# Syndecan-4 (SDC4), Gallus gallus [P49416]

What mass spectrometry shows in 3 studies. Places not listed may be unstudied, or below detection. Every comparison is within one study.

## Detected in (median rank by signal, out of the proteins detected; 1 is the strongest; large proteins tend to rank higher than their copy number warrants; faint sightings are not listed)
- bursa of Fabricius (Gallus gallus with Reticuloendotheliosis virus); #3500 of 5600 (1 study)

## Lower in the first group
- resilient vs susceptible birds, 48 h after H7N1 HPAIV infection [blood plasma of Ross 308 broiler chickens]: quantified only in susceptible 48 h (n=2)

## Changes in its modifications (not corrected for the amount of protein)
- Y196 phosphorylation (P49416): 4 h incubation at 37.8 °C vs diapause [chicken embryos (blastoderm)]: 1.3× lower (n=3)